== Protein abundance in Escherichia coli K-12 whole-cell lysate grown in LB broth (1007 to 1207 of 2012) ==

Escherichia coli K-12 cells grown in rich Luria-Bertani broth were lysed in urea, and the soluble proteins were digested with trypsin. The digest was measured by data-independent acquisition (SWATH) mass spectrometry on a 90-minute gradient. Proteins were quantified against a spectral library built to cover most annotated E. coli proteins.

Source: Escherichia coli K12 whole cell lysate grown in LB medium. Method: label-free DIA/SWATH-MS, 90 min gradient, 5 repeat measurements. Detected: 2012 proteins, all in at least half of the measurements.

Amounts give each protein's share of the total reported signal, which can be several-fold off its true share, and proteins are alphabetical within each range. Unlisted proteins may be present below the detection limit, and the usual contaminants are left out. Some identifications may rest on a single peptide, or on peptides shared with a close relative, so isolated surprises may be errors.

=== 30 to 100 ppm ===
actP, Cation/acetate symporter ActP [P32705]
amyA, Cytoplasmic alpha-amylase [P26612]
anmK, Anhydro-N-acetylmuramic acid kinase [P77570]
artI, Putative ABC transporter arginine-binding protein 2 [P30859]
btuR, Corrinoid adenosyltransferase [P0A9H5]
chbB, PTS system N,N'-diacetylchitobiose-specific EIIB component [P69795]
cmoA, Carboxy-S-adenosyl-L-methionine synthase [P76290]
copA, Copper-exporting P-type ATPase [Q59385]
cydD, Glutathione/L-cysteine transport system ATP-binding/permease protein CydD [P29018]
diaA, DnaA initiator-associating protein DiaA [P66817]
dnaA, Chromosomal replication initiator protein DnaA [P03004]
dnaB, Replicative DNA helicase DnaB [P0ACB0]
dsbG, Thiol:disulfide interchange protein DsbG [P77202]
dsdA, D-serine dehydratase [P00926]
dtd, D-aminoacyl-tRNA deacylase [P0A6M4]
dxs, 1-deoxy-D-xylulose-5-phosphate synthase [P77488]
emrA, Multidrug export protein EmrA [P27303]
epd, D-erythrose-4-phosphate dehydrogenase [P0A9B6]
erfK, Probable L,D-transpeptidase ErfK/SrfK [P39176]
fabY, Probable acyltransferase FabY [P0ADQ2]
fadE, Acyl-coenzyme A dehydrogenase [Q47146]
fadR, Fatty acid metabolism regulator protein [P0A8V6]
fimD, Outer membrane usher protein FimD [P30130]
fkpB, FKBP-type 16 kDa peptidyl-prolyl cis-trans isomerase [P0AEM0]
fliC, Flagellin [P04949]
folP, Dihydropteroate synthase [P0AC13]
fpr, Flavodoxin/ferredoxin--NADP reductase [P28861]
frmR, Transcriptional repressor FrmR [P0AAP3]
ftsE, Cell division ATP-binding protein FtsE [P0A9R7]
ftsN, Cell division protein FtsN [P29131]
glgP, Glycogen phosphorylase [P0AC86]
glnP, Glutamine transport system permease protein GlnP [P0AEQ6]
gnsA, Protein GnsA [P0AC92]
gss, Bifunctional glutathionylspermidine synthetase/amidase [P0AES0]
hemG, Protoporphyrinogen IX dehydrogenase [quinone] [P0ACB4]
hemN, Oxygen-independent coproporphyrinogen III oxidase [P32131]
hisJ, Histidine-binding periplasmic protein [P0AEU0]
hmp, Flavohemoprotein [P24232]
hxpA, Hexitol phosphatase A [P77625]
ibaG, Acid stress protein IbaG [P0A9W6]
ilvB, Acetolactate synthase isozyme 1 large subunit [P08142]
ilvD, Dihydroxy-acid dehydratase [P05791]
ilvN, Acetolactate synthase isozyme 1 small subunit [P0ADF8]
ispE, 4-diphosphocytidyl-2-C-methyl-D-erythritol kinase [P62615]
ispH, 4-hydroxy-3-methylbut-2-enyl diphosphate reductase [P62623]
kch, Voltage-gated potassium channel Kch [P31069]
lolA, Outer-membrane lipoprotein carrier protein [P61316]
lolE, Lipoprotein-releasing system transmembrane protein LolE [P75958]
lptM, LPS-assembly lipoprotein LptM [P0ADN6]
maa, Maltose O-acetyltransferase [P77791]
malY, Protein MalY [P23256]
mdoH, Glucans biosynthesis glucosyltransferase H [P62517]
metL, Bifunctional aspartokinase/homoserine dehydrogenase 2 [P00562]
mgtA, Magnesium-transporting ATPase, P-type 1 [P0ABB8]
mipA, MltA-interacting protein [P0A908]
mlaB, Intermembrane phospholipid transport system binding protein MlaB [P64602]
mnmE, tRNA modification GTPase MnmE [P25522]
mntR, Transcriptional regulator MntR [P0A9F1]
moaC, Cyclic pyranopterin monophosphate synthase [P0A738]
moaD, Molybdopterin synthase sulfur carrier subunit [P30748]
moaE, Molybdopterin synthase catalytic subunit [P30749]
modE, DNA-binding transcriptional dual regulator ModE [P0A9G8]
mrcB, Penicillin-binding protein 1B [P02919]
mscK, Mechanosensitive channel MscK [P77338]
mtfA, Mlc titration factor A [P76346]
murB, UDP-N-acetylenolpyruvoylglucosamine reductase [P08373]
murF, UDP-N-acetylmuramoyl-tripeptide--D-alanyl-D-alanine ligase [P11880]
murI, Glutamate racemase [P22634]
mutS, DNA mismatch repair protein MutS [P23909]
nadR, Trifunctional NAD biosynthesis/regulator protein NadR [P27278]
nagA, N-acetylglucosamine-6-phosphate deacetylase [P0AF18]
nagC, DNA-binding transcriptional dual regulator NagC [P0AF20]
nagZ, Beta-hexosaminidase [P75949]
nanE, Putative N-acetylmannosamine-6-phosphate 2-epimerase [P0A761]
nhaB, Na(+)/H(+) antiporter NhaB [P0AFA7]
nnr, Bifunctional NAD(P)H-hydrate repair enzyme Nnr [P31806]
nuoJ, NADH-quinone oxidoreductase subunit J [P0AFE0]
oppC, Oligopeptide transport system permease protein OppC [P0AFH6]
panZ, PanD regulatory factor [P37613]
patD, Gamma-aminobutyraldehyde dehydrogenase [P77674]
pcnB, Poly(A) polymerase I [P0ABF1]
pdxH, Pyridoxine/pyridoxamine 5'-phosphate oxidase [P0AFI7]
pdxI, Pyridoxine 4-dehydrogenase [P25906]
pepE, Peptidase E [P0A7C6]
pgl, 6-phosphogluconolactonase [P52697]
pitA, Low-affinity inorganic phosphate transporter PitA [P0AFJ7]
pliG, Inhibitor of g-type lysozyme [P76002]
plsC, 1-acyl-sn-glycerol-3-phosphate acyltransferase [P26647]
potD, Spermidine/putrescine-binding periplasmic protein [P0AFK9]
ppx, Exopolyphosphatase [P0AFL6]
pqiB, Intermembrane transport protein PqiB [P43671]
prfA, Peptide chain release factor RF1 [P0A7I0]
prmA, Ribosomal protein L11 methyltransferase [P0A8T1]
proP, Proline/betaine transporter [P0C0L7]
ptsP, Phosphoenolpyruvate-dependent phosphotransferase system [P37177]
pyrH, Uridylate kinase [P0A7E9]
queA, S-adenosylmethionine:tRNA ribosyltransferase-isomerase [P0A7F9]
radA, DNA repair protein RadA [P24554]
ratB, UPF0125 protein RatB [P52119]
rcnB, Nickel/cobalt homeostasis protein RcnB [P64534]
rcsD, Phosphotransferase RcsD [P39838]
relA, GTP pyrophosphokinase [P0AG20]
relB, Antitoxin RelB [P0C079]
rfbC, dTDP-4-dehydrorhamnose 3,5-epimerase [P37745]
ribA, GTP cyclohydrolase-2 [P0A7I7]
ribF, Bifunctional riboflavin kinase/FMN adenylyltransferase [P0AG40]
rimO, Ribosomal protein uS12 methylthiotransferase RimO [P0AEI4]
rlmI, Ribosomal RNA large subunit methyltransferase I [P75876]
rlmJ, Ribosomal RNA large subunit methyltransferase J [P37634]
rlmL, Ribosomal RNA large subunit methyltransferase K/L [P75864]
rlmM, Ribosomal RNA large subunit methyltransferase M [P0ADR6]
rluC, Ribosomal large subunit pseudouridine synthase C [P0AA39]
rluD, Ribosomal large subunit pseudouridine synthase D [P33643]
rnk, Regulator of nucleoside diphosphate kinase [P0AFW4]
rpiR, HTH-type transcriptional regulator RpiR [P0ACS7]
rpmI, Large ribosomal subunit protein bL35 [P0A7Q1]
rseP, Regulator of sigma-E protease RseP [P0AEH1]
rsmB, Ribosomal RNA small subunit methyltransferase B [P36929]
ruvA, Holliday junction branch migration complex subunit RuvA [P0A809]
selB, Selenocysteine-specific elongation factor [P14081]
serB, Phosphoserine phosphatase [P0AGB0]
sixA, Phosphohistidine phosphatase SixA [P76502]
slt, Soluble lytic murein transglycosylase [P0AGC3]
slyX, Protein SlyX [P0A8R4]
sufC, Probable ATP-dependent transporter SufC [P77499]
tmk, Thymidylate kinase [P0A720]
trmD, tRNA (guanine-N(1)-)-methyltransferase [P0A873]
trxC, Thioredoxin 2 [P0AGG4]
tsaB, tRNA threonylcarbamoyladenosine biosynthesis protein TsaB [P76256]
udk, Uridine kinase [P0A8F4]
ung, Uracil-DNA glycosylase [P12295]
uup, ATP-binding protein Uup [P43672]
uvrD, DNA helicase II [P03018]
uxuB, D-mannonate oxidoreductase [P39160]
waaF, Lipopolysaccharide heptosyltransferase 2 [P37692]
wbbJ, Putative lipopolysaccharide biosynthesis O-acetyl transferase WbbJ [P37750]
yacL, UPF0231 protein YacL [P0A8E5]
yaiA, Uncharacterized protein YaiA [P0AAN5]
ybaK, Cys-tRNA(Pro)/Cys-tRNA(Cys) deacylase YbaK [P0AAR3]
ybfF, Esterase YbfF [P75736]
ybhG, UPF0194 membrane protein YbhG [P75777]
ybhL, Inner membrane protein YbhL [P0AAC4]
ybjI, 5-amino-6-(5-phospho-D-ribitylamino)uracil phosphatase YbjI [P75809]
yccX, Acylphosphatase [P0AB65]
yceF, 7-methyl-GTP pyrophosphatase [P0A729]
yceM, Putative oxidoreductase YceM [P75931]
ydhQ, Protein YdhQ [P77552]
yeaY, Uncharacterized lipoprotein YeaY [P0AA91]
yecD, Isochorismatase family protein YecD [P0ADI7]
yecM, Protein YecM [P52007]
yegH, UPF0053 protein YegH [P76389]
yejK, Nucleoid-associated protein YejK [P33920]
yejL, UPF0352 protein YejL [P0AD24]
yfcL, Uncharacterized protein YfcL [P64540]
yfdI, Uncharacterized protein YfdI [P76507]
yffB, Protein YffB [P24178]
ygfB, UPF0149 protein YgfB [P0A8C4]
ygiC, Putative acid--amine ligase YgiC [P0ADT5]
yhhA, Uncharacterized protein YhhA [P0ADX7]
yhjD, Inner membrane protein YhjD [P37642]
yigB, 5-amino-6-(5-phospho-D-ribitylamino)uracil phosphatase YigB [P0ADP0]
yjaG, Uncharacterized protein YjaG [P32680]
yjeI, Uncharacterized protein YjeI [P0AF70]
yjgR, Uncharacterized protein YjgR [P39342]
ymdB, O-acetyl-ADP-ribose deacetylase [P0A8D6]
ynfD, Uncharacterized protein YnfD [P76172]
ynfF, Probable dimethyl sulfoxide reductase chain YnfF [P77783]
yniA, Probable ketoamine kinase YniA [P77739]
ypfH, Esterase YpfH [P76561]
yqjC, Protein YqjC [P42616]
yqjI, Transcriptional regulator YqjI [P64588]
yraR, Putative NAD(P)-binding protein YraR [P45469]
ysgA, Putative carboxymethylenebutenolidase [P56262]

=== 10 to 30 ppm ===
alaC, Glutamate-pyruvate aminotransferase AlaC [P77434]
cca, Multifunctional CCA protein [P06961]
cmoB, tRNA U34 carboxymethyltransferase [P76291]
coaA, Pantothenate kinase [P0A6I3]
coaE, Dephospho-CoA kinase [P0A6I9]
cra, Catabolite repressor/activator [P0ACP1]
dctA, Aerobic C4-dicarboxylate transport protein [P0A830]
fadI, 3-ketoacyl-CoA thiolase FadI [P76503]
gsiB, Glutathione-binding protein GsiB [P75797]
ispD, 2-C-methyl-D-erythritol 4-phosphate cytidylyltransferase [Q46893]
malQ, 4-alpha-glucanotransferase [P15977]
nfo, Endonuclease 4 [P0A6C1]
osmC, Peroxiredoxin OsmC [P0C0L2]
preT, NAD-dependent dihydropyrimidine dehydrogenase subunit PreT [P76440]
rarA, Replication-associated recombination protein A [P0AAZ4]
rimM, Ribosome maturation factor RimM [P0A7X6]
rpoE, ECF RNA polymerase sigma-E factor [P0AGB6]
rsmI, Ribosomal RNA small subunit methyltransferase I [P67087]
ruvB, Holliday junction branch migration complex subunit RuvB [P0A812]
thiB, Thiamine-binding periplasmic protein [P31550]
ttcA, tRNA-cytidine(32) 2-sulfurtransferase [P76055]
ydcS, Bifunctional polyhydroxybutyrate synthase / ABC transporter periplasmic binding protein [P76108]
yicH, AsmA family protein YicH [P31433]
yigA, Uncharacterized protein YigA [P23305]
yigL, Pyridoxal phosphate phosphatase YigL [P27848]
yjbQ, UPF0047 protein YjbQ [P0AF48]
yjjX, Inosine/xanthosine triphosphatase [P39411]
ytfB, Cell division protein YtfB [P39310]